Title: Inactive phospholipid phosphatase 7 (Plpp7) in Rattus norvegicus

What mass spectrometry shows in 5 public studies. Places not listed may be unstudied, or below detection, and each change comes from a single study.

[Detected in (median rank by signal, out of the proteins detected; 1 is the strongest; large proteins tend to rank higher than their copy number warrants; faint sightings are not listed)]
  heart | rank 2800 of 6400 (3 studies, 2000 to 4300)
  left ventricle | rank 3500 of 5400 (1 study)

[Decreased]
  Tbx18 transduction vs GFP transduction — neonatal rat ventricular myocytes in culture — 1.6x (n=5)